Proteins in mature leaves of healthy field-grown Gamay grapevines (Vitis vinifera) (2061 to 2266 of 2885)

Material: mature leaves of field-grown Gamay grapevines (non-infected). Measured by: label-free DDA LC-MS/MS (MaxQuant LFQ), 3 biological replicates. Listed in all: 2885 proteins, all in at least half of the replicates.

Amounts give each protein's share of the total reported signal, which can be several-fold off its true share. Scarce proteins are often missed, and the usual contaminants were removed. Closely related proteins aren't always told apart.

2061. VITISV_043709 – non-specific serine/threonine protein kinase: 8.9 ppm
2062. Pi2 – Putative inorganic phosphate transporter 1-7: 8.9 ppm
2063. VIT_18s0001g02600 – S1 motif domain-containing protein: 8.9 ppm
2064. VIT_10s0116g00390 – Pyruvate, phosphate dikinase regulatory protein, chloroplastic: 8.9 ppm
2065. VIT_02s0025g02160 – ABC transporter domain-containing protein: 8.9 ppm
2066. VIT_01s0010g03310 – Nucleoporin Nup54 alpha-helical domain-containing protein: 8.9 ppm
2067. VIT_02s0033g01410 – Glycoside hydrolase family 31 N-terminal domain-containing protein: 8.9 ppm
2068. VIT_05s0102g00480 – RNA helicase: 8.9 ppm
2069. VIT_09s0002g02630 – Peptidase M20 dimerisation domain-containing protein: 8.9 ppm
2070. VIT_07s0005g00260 – ABC-type xenobiotic transporter: 8.8 ppm
2071. VIT_12s0028g01090 – Reticulon-like protein: 8.8 ppm
2072. VIT_00s0220g00070 – Beta-glucosidase: 8.8 ppm
2073. VIT_04s0023g01820 – ADP-ribosylation factor-like protein 2: 8.8 ppm
2074. VIT_06s0080g01100 – Protein FAM210B, mitochondrial: 8.8 ppm
2075. VIT_17s0000g09690 – Protein-L-isoaspartate O-methyltransferase: 8.8 ppm
2076. VIT_03s0063g00830 – Alpha/beta hydrolase fold-3 domain-containing protein: 8.8 ppm
2077. VIT_00s0252g00050 – Uncharacterized protein: 8.8 ppm
2078. VIT_01s0011g00240 – Carbohydrate kinase PfkB domain-containing protein: 8.8 ppm
2079. VIT_11s0016g04570 – Putative inactive receptor kinase: 8.7 ppm
2080. VIT_18s0122g01190 – Uncharacterized protein: 8.7 ppm
2081. VIT_00s0207g00240 – Tetratricopeptide SHNi-TPR domain-containing protein: 8.7 ppm
2082. VIT_08s0007g00060 – 5-oxoprolinase: 8.7 ppm
2083. VIT_02s0025g02430 – HpcH/HpaI aldolase/citrate lyase domain-containing protein: 8.7 ppm
2084. VIT_08s0007g04400 – RNA helicase: 8.7 ppm
2085. VIT_12s0142g00610 – Citrate synthase: 8.7 ppm
2086. VIT_19s0085g01150 – Isocitrate dehydrogenase: 8.7 ppm
2087. LBCY2 – lycopene beta-cyclase: 8.7 ppm
2088. VIT_18s0001g01830 – NAD(+) kinase: 8.7 ppm
2089. VIT_16s0022g00510 – 23.6 kDa heat shock protein, mitochondrial: 8.7 ppm
2090. VIT_00s0267g00030 – Membrane protein of ER body-like protein: 8.7 ppm
2091. VIT_07s0005g02020 – Uncharacterized protein: 8.7 ppm
2092. VIT_10s0003g04540 – Cationic amino acid transporter C-terminal domain-containing protein: 8.7 ppm
2093. VIT_06s0004g00500 – TOG domain-containing protein: 8.6 ppm
2094. VIT_05s0020g04150 – GOLD domain-containing protein: 8.6 ppm
2095. VIT_04s0008g05650 – Vesicle-associated membrane protein 711: 8.6 ppm
2096. VIT_08s0007g01030 – NADP-dependent oxidoreductase domain-containing protein: 8.6 ppm
2097. VIT_06s0004g05480 – Eukaryotic translation initiation factor 3 subunit G: 8.6 ppm
2098. VIT_07s0151g00750 – Rhodanese domain-containing protein: 8.6 ppm
2099. VIT_02s0025g02450 – Homer protein: 8.6 ppm
2100. VIT_08s0007g00770 – MalT-like TPR region domain-containing protein: 8.6 ppm
2101. METK2 – S-adenosylmethionine synthase 2: 8.6 ppm
2102. VIT_18s0001g04190 – GrpE protein homolog: 8.5 ppm
2103. VITISV_032133 – SEC1 family transport protein SLY1: 8.5 ppm
2104. VITISV_003027 – 15-hydroxyprostaglandin dehydrogenase [NAD(+)]: 8.5 ppm
2105. VITISV_035585 – Carbohydrate kinase PfkB domain-containing protein: 8.5 ppm
2106. VIT_14s0066g01070 – Peptide deformylase: 8.5 ppm
2107. VITISV_004569 – Uncharacterized protein: 8.5 ppm
2108. VIT_14s0108g01040 – K Homology domain-containing protein: 8.5 ppm
2109. VIT_14s0060g02270 – TCTP domain-containing protein: 8.5 ppm
2110. VIT_09s0002g02150 – Histone-binding protein RBBP4-like N-terminal domain-containing protein: 8.5 ppm
2111. VIT_18s0001g07060 – Phosphoribosylaminoimidazole-succinocarboxamide synthase, chloroplastic: 8.5 ppm
2112. VIT_07s0031g02490 – Prenylcysteine lyase domain-containing protein: 8.4 ppm
2113. VIT_14s0068g01730 – ABC transporter domain-containing protein: 8.4 ppm
2114. VIT_12s0028g03310 – protein-serine/threonine phosphatase: 8.4 ppm
2115. VIT_08s0007g06150 – 60S ribosomal protein L6: 8.3 ppm
2116. VIT_01s0026g02410 – 60S ribosomal protein L34: 8.3 ppm
2117. VIT_15s0046g02390 – Major facilitator superfamily (MFS) profile domain-containing protein: 8.3 ppm
2118. VIT_00s0338g00050 – DSBA-like thioredoxin domain-containing protein: 8.3 ppm
2119. VIT_11s0016g02450 – serine O-acetyltransferase: 8.3 ppm
2120. VIT_19s0014g02370 – 3-hydroxybutyryl-CoA dehydrogenase: 8.3 ppm
2121. VIT_18s0001g12540 – Maf-like protein: 8.3 ppm
2122. VIT_19s0014g02230 – Small ribosomal subunit protein bS20c: 8.3 ppm
2123. VITISV_037734 – RRM domain-containing protein: 8.2 ppm
2124. VIT_04s0008g06210 – Flotillin-like: 8.2 ppm
2125. VIT_13s0175g00050 – SHSP domain-containing protein: 8.2 ppm
2126. HT5 – Hexose transporter: 8.2 ppm
2127. Oxc – 2-hydroxyacyl-CoA lyase: 8.2 ppm
2128. VIT_05s0077g00550 – Beta-glucosidase-like SFR2, chloroplastic: 8.2 ppm
2129. VIT_10s0003g02760 – Coatomer subunit zeta: 8.2 ppm
2130. VIT_06s0004g06920 – CBM20 domain-containing protein: 8.2 ppm
2131. VIT_07s0130g00480 – Protein fatty acid export 2, chloroplastic: 8.2 ppm
2132. VIT_05s0102g01110 – Electron transfer flavoprotein-ubiquinone oxidoreductase: 8.2 ppm
2133. VIT_07s0005g00100 – Uncharacterized protein: 8.2 ppm
2134. VIT_18s0001g03910 – Nitrate reductase: 8.2 ppm
2135. VIT_02s0025g04610 – Uncharacterized protein: 8.1 ppm
2136. VIT_05s0020g02150 – CHCH domain-containing protein: 8.1 ppm
2137. VIT_19s0090g01030 – aspartate carbamoyltransferase: 8.1 ppm
2138. VIT_05s0020g01980 – Acyl carrier protein: 8.1 ppm
2139. VIT_03s0017g00680 – UDP-glucuronate decarboxylase: 8.1 ppm
2140. VITISV_041117 – Cytochrome P450 704C1: 8.1 ppm
2141. VITISV_007742 – Uncharacterized protein: 8.1 ppm
2142. PR10.1 – Bet v I/Major latex protein domain-containing protein: 8.1 ppm
2143. VITISV_001109 – glutathione transferase: 8.1 ppm
2144. VIT_05s0077g00940 – Phytochrome: 8.1 ppm
2145. VIT_04s0008g03370 – Transcriptional regulatory protein: 8.1 ppm
2146. VIT_14s0030g00030 – Glutathione synthetase: 8.1 ppm
2147. VIT_04s0008g00680 – CXXC motif containing zinc binding protein: 8.1 ppm
2148. VIT_15s0024g00650 – Upstream activation factor subunit spp27: 8 ppm
2149. VIT_14s0060g02430 – PsbP C-terminal domain-containing protein: 8 ppm
2150. VIT_12s0142g00090 – ribose-phosphate diphosphokinase: 8 ppm
2151. VIT_05s0020g01470 – Alanyl-transfer RNA synthetases family profile domain-containing protein: 8 ppm
2152. VITISV_025237 – Protein kinase domain-containing protein: 8 ppm
2153. VIT_01s0010g01810 – Uncharacterized protein: 8 ppm
2154. VIT_05s0077g00460 – CCHC-type domain-containing protein: 8 ppm
2155. VIT_17s0000g02320 – Prostaglandin E synthase 2: 8 ppm
2156. VIT_11s0016g02910 – Acid phosphatase 1: 8 ppm
2157. VIT_06s0004g08410 – Bis(5'-adenosyl)-triphosphatase: 7.9 ppm
2158. VIT_01s0011g01050 – EGF-like calcium-binding domain-containing protein: 7.9 ppm
2159. VIT_01s0244g00170 – Light-regulated protein: 7.9 ppm
2160. VIT_03s0038g02070 – AIG1-type G domain-containing protein: 7.9 ppm
2161. VIT_17s0000g00980 – 60S ribosomal protein L7a: 7.9 ppm
2162. VIT_00s0252g00030 – Protein fatty acid export 1, chloroplastic: 7.9 ppm
2163. VIT_07s0185g00170 – Methyltransferase domain-containing protein: 7.9 ppm
2164. VIT_14s0060g00110 – glutamate--tRNA ligase: 7.9 ppm
2165. VITISV_037700 – N-acetyltransferase domain-containing protein: 7.9 ppm
2166. VIT_04s0008g00810 – Mitochondrial ATP synthase subunit G protein: 7.9 ppm
2167. VIT_13s0101g00410 – Vesicle-associated membrane protein 727: 7.9 ppm
2168. VIT_05s0094g00930 – HotDog ACOT-type domain-containing protein: 7.8 ppm
2169. VIT_04s0023g00160 – Flavin mononucleotide hydrolase 1, chloroplatic: 7.8 ppm
2170. VIT_10s0116g00210 – Plant UBX domain-containing protein 4: 7.8 ppm
2171. VIT_18s0001g08630 – DUF3054 domain-containing protein: 7.8 ppm
2172. VIT_18s0075g00210 – Thioredoxin domain-containing protein: 7.8 ppm
2173. VIT_13s0139g00170 – Uridine 5'-monophosphate synthase: 7.7 ppm
2174. VIT_04s0043g00570 – TOG domain-containing protein: 7.7 ppm
2175. VIT_18s0001g07130 – GEM-like 1: 7.7 ppm
2176. VIT_03s0017g01640 – cysteine--tRNA ligase: 7.7 ppm
2177. VIT_15s0021g01660 – Plasma membrane ATPase: 7.7 ppm
2178. I2E7N9 – Carotenoid cleavage dioxygenase 1: 7.7 ppm
2179. VIT_01s0146g00270 – Delta(3,5)-Delta(2,4)-dienoyl-CoA isomerase, peroxisomal: 7.7 ppm
2180. VIT_05s0077g01230 – small monomeric GTPase: 7.6 ppm
2181. VIT_18s0001g06290 – 40S ribosomal protein S6: 7.6 ppm
2182. VIT_09s0002g05730 – Serine aminopeptidase S33 domain-containing protein: 7.6 ppm
2183. VIT_06s0004g04060 – Glutelin type-D 1: 7.6 ppm
2184. VIT_04s0008g02640 – Plastid lipid-associated protein/fibrillin conserved domain-containing protein: 7.6 ppm
2185. VIT_13s0019g04300 – 60S ribosomal protein L12: 7.6 ppm
2186. VIT_02s0012g01090 – Smr domain-containing protein: 7.6 ppm
2187. VIT_14s0066g01130 – UspA domain-containing protein: 7.6 ppm
2188. VIT_06s0061g00620 – Salutaridine reductase: 7.6 ppm
2189. rpoB – DNA-directed RNA polymerase subunit beta: 7.6 ppm
2190. VIT_04s0023g03520 – Cold shock domain-containing protein 3: 7.6 ppm
2191. VIT_00s0184g00110 – DOMON domain-containing protein: 7.6 ppm
2192. VIT_00s1343g00010 – Phosphoribosylglycinamide formyltransferase, chloroplastic: 7.6 ppm
2193. VIT_18s0001g13870 – DUF4005 domain-containing protein: 7.5 ppm
2194. VIT_16s0039g00700 – Maltose excess protein 1-like, chloroplastic: 7.5 ppm
2195. VIT_12s0142g00670 – RNA helicase: 7.5 ppm
2196. VIT_01s0127g00260 – ATP citrate synthase: 7.5 ppm
2197. VIT_18s0001g06250 – Phospho-2-dehydro-3-deoxyheptonate aldolase: 7.5 ppm
2198. VIT_07s0005g01250 – Transmembrane protein 205: 7.5 ppm
2199. VITISV_034450 – Asparagine synthetase [glutamine-hydrolyzing]: 7.5 ppm
2200. VIT_09s0002g05110 – Integrase catalytic domain-containing protein: 7.5 ppm
2201. VIT_05s0029g01200 – methionine--tRNA ligase: 7.5 ppm
2202. VIT_06s0080g01270 – MBD domain-containing protein: 7.5 ppm
2203. VITISV_015453 – RuvB-like helicase: 7.5 ppm
2204. VIT_00s0558g00020 – Protein CROWDED NUCLEI 4: 7.4 ppm
2205. VIT_02s0012g02660 – PCI domain-containing protein: 7.4 ppm
2206. VIT_03s0180g00010 – Cysteine protease: 7.4 ppm
2207. VIT_05s0020g00720 – non-specific serine/threonine protein kinase: 7.4 ppm
2208. VIT_08s0040g01470 – Glycosyltransferase: 7.4 ppm
2209. VIT_11s0052g00880 – NADPH--cytochrome P450 reductase: 7.4 ppm
2210. VIT_06s0004g05890 – Neutral ceramidase: 7.4 ppm
2211. VIT_00s0203g00060 – PAP-specific phosphatase, mitochondrial: 7.4 ppm
2212. VIT_13s0067g00180 – hydroxyacylglutathione hydrolase: 7.4 ppm
2213. VIT_14s0081g00500 – H15 domain-containing protein: 7.4 ppm
2214. VITISV_017541 – ABC transporter domain-containing protein: 7.4 ppm
2215. VIT_04s0023g02630 – D-2-hydroxyglutarate dehydrogenase: 7.4 ppm
2216. g1 – glucan endo-1,3-beta-D-glucosidase: 7.4 ppm
2217. VIT_01s0011g01730 – Protein phloem 2-like A9: 7.4 ppm
2218. VIT_12s0035g01210 – Cytochrome c domain-containing protein: 7.3 ppm
2219. VIT_06s0004g06880 – RanBD1 domain-containing protein: 7.3 ppm
2220. VIT_04s0044g01180 – AAA+ ATPase domain-containing protein: 7.3 ppm
2221. VIT_02s0033g00230 – DUF1995 domain-containing protein: 7.3 ppm
2222. VIT_06s0004g02840 – 60S ribosomal protein L12: 7.3 ppm
2223. VIT_03s0038g00330 – Uncharacterized protein: 7.2 ppm
2224. VIT_06s0061g01240 – C2H2-type domain-containing protein: 7.2 ppm
2225. VIT_12s0121g00010 – Large ribosomal subunit protein uL29c: 7.2 ppm
2226. VIT_13s0064g01450 – Thioredoxin-like protein Clot: 7.2 ppm
2227. Aox2 – Ubiquinol oxidase: 7.2 ppm
2228. VIT_04s0044g00110 – HMG box domain-containing protein: 7.2 ppm
2229. VIT_16s0050g01430 – Protein SAR DEFICIENT 4: 7.2 ppm
2230. VIT_04s0008g06320 – Protein MEMO1: 7.1 ppm
2231. VITISV_043885 – protein-disulfide reductase: 7.1 ppm
2232. VIT_04s0008g01200 – Translation machinery-associated protein 22: 7.1 ppm
2233. VIT_18s0001g13630 – V-type proton ATPase proteolipid subunit: 7.1 ppm
2234. VIT_05s0062g00120 – 40S ribosomal protein S8: 7.1 ppm
2235. VIT_15s0048g01710 – Enoyl reductase (ER) domain-containing protein: 7.1 ppm
2236. VITISV_029324 – NADP-dependent oxidoreductase domain-containing protein: 7.1 ppm
2237. VIT_10s0003g00360 – Uncharacterized protein: 7.1 ppm
2238. VIT_01s0127g00440 – ADP-ribosylation factor: 7.1 ppm
2239. VITISV_002168 – Peptidylprolyl isomerase: 7.1 ppm
2240. VIT_17s0000g08220 – Uncharacterized protein: 7.1 ppm
2241. VIT_16s0098g00850 – Caffeic acid 3-O-methyltransferase: 7 ppm
2242. VIT_12s0055g00480 – Amine oxidase domain-containing protein: 7 ppm
2243. VIT_02s0012g00610 – Allyl alcohol dehydrogenase-like protein: 7 ppm
2244. VIT_19s0015g00470 – threonine--tRNA ligase: 7 ppm
2245. VIT_11s0016g02300 – Ectonucleotide pyrophosphatase/phosphodiesterase family member 3: 7 ppm
2246. VIT_18s0001g07230 – Protein CutA, chloroplastic: 7 ppm
2247. VIT_17s0000g08810 – Protein modifier OF SNC1 1: 7 ppm
2248. VIT_17s0000g06180 – AB hydrolase-1 domain-containing protein: 7 ppm
2249. VIT_19s0090g01300 – t-SNARE coiled-coil homology domain-containing protein: 7 ppm
2250. VIT_03s0038g03870 – Uncharacterized protein: 7 ppm
2251. PMT5 – Polyol transporter 1: 7 ppm
2252. VIT_11s0037g00570 – Spermidine hydroxycinnamoyl transferase: 7 ppm
2253. VIT_14s0060g00900 – DUF538 domain-containing protein: 7 ppm
2254. VIT_01s0011g05230 – C2 domain-containing protein: 6.9 ppm
2255. VIT_11s0037g00210 – Transmembrane 9 superfamily member: 6.9 ppm
2256. VIT_03s0091g00970 – ADP-ribosylation factor-like protein 8a: 6.9 ppm
2257. VIT_05s0020g02610 – CNNM transmembrane domain-containing protein: 6.9 ppm
2258. VIT_06s0080g00160 – Protein suppressor of K(+) transport growth defect 1: 6.9 ppm
2259. VIT_16s0050g00610 – 60S ribosomal protein L36: 6.9 ppm
2260. VIT_00s0220g00090 – Mitochondrial proton/calcium exchanger protein: 6.8 ppm
2261. VIT_16s0098g01180 – NADP-dependent oxidoreductase domain-containing protein: 6.8 ppm
2262. VIT_11s0016g01770 – mitogen-activated protein kinase kinase: 6.8 ppm
2263. VITISV_039337 – Protein SPA, chloroplastic: 6.8 ppm
2264. VIT_15s0046g01010 – ATP-dependent RNA helicase: 6.8 ppm
2265. VIT_05s0094g01620 – tRNA-binding domain-containing protein: 6.8 ppm
2266. VIT_05s0020g03440 – Photosystem II D1 processing protein PSB27-H2, chloroplastic: 6.8 ppm